Mus musculus Slf2, SMC5-SMC6 complex localization factor protein 2

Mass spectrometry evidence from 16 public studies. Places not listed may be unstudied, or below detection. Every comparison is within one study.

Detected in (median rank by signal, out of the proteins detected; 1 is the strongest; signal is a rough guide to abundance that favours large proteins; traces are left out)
- cortical GFP-negative cells [no. 88 of 4700 (1 study)]
- sperm [no. 1300 of 2700 (1 study)]
- Hepa 1-6 cells [no. 2300 of 7800 (1 study)]
- IMG microglial cells [no. 2900 of 8300 (1 study)]
- muscle stem cells [no. 2700 of 6900 (1 study)]
- pluripotent stem cells [no. 4200 of 7000 (1 study)]
- ML-1 cells [no. 4400 of 7000 (1 study)]
- Th2 cells [no. 4800 of 7200 (1 study)]
- hepatoma cells [no. 5700 of 8600 (1 study)]

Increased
- B cells purified from lymph nodes of adult C57BL/6 mice | anti-CD40 + IL-4 (40 h) vs naive | quantified only in CD40 + IL-4 (n=3)
- CD8+ T cells from wild-type mice | CD3/CD28 stimulation for 48 h vs not stimulated, Foxk1 knockout | 2x (n=4)
- mouse embryonic fibroblasts and early iPSC colonies during reprogramming with Yamanaka factors | CYLD-deficient vs wild-type, day 3 of reprogramming | 1.6x (n=3)

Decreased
- mouse Hepa1-6 hepatoma cells | 6-AN/Cys@ZIF-8 (24 h) vs untreated | 1.9x (n=4)
- sorted male germ cells from mouse testis | round spermatids vs late diplotene spermatocytes | 1.5x (n=3)
- sorted male germ cells from mouse testis | zygotene vs leptotene spermatocytes | 2.8x (n=3)

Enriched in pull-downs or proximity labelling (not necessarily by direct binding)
- streptavidin pull-downs after antibody-targeted ProtA-Turbo biotinylation in mouse embryonic stem cells | H3K9me3-targeted ProtA-Turbo vs IgG-targeted control, in Suv39h wild-type cells | quantified only in WT H3K9me3 (n=2)

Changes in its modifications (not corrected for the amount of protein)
- S318 phosphorylation (Q6P9P0): Erk1-knockout, Erk2-null mouse embryonic stem cells expressing analogue-sensitive Erk2 Q103A and inducible cRAF-ErT2 | 4OHT induction of cRAF-ErT2 (2 h) vs non-induced, both with DMSO | 2.1x higher (n=3)
- S318 phosphorylation (Q6P9P0): Erk1-knockout, Erk2-null mouse embryonic stem cells expressing analogue-sensitive Erk2 Q103A and inducible cRAF-ErT2 | 1-NM-PP1 vs DMSO pretreatment, both with 4OHT induction | 1.9x lower (n=3)
- S68 phosphorylation (Q6P9P0): Erk1-knockout, Erk2-null mouse embryonic stem cells expressing analogue-sensitive Erk2 Q103A and inducible cRAF-ErT2 | 1-NM-PP1 vs DMSO pretreatment, both with 4OHT induction | 1.8x higher (n=3)
- S806 phosphorylation (Q6P9P0): mouse NMuMG mammary epithelial cells stably expressing the indicated construct | Fgfr2 lacking exon 18 overexpression vs GFP | 1.8x lower (n=4)